**RRD1, Serine/threonine-protein phosphatase 2A activator 1, Saccharomyces cerevisiae**

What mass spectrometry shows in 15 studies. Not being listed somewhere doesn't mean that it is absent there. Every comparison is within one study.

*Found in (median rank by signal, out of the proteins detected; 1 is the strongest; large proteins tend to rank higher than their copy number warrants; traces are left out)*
cultured cells [#2400 of 4000 (11 studies, middle half 2100 to 2600)]

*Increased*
wild-type Saccharomyces cerevisiae cells grown in SCD medium | tunicamycin (4 h) vs untreated | 1.8-fold (n=4)
whole-cell homogenate of Saccharomyces cerevisiae (strain SSY122) cells grown in SCD medium | 8 mM DTT (2 h) vs untreated | 1.9-fold (n=3)

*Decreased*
whole cells of Saccharomyces cerevisiae strain BY4741 | oleate vs glucose as carbon source | 2.4-fold (n=4)

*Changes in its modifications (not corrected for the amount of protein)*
S385 phosphorylation (P40454): Saccharomyces cerevisiae cells grown in synthetic dextrose complete medium | rapamycin for 1 h vs untreated, in npr1 deletion cells | 1.5-fold lower (n=3)
S385 phosphorylation (P40454): Saccharomyces cerevisiae wild-type cells grown in synthetic dextrose complete medium | nitrogen starvation vs exponential growth, wild type | 1.6-fold lower (n=6)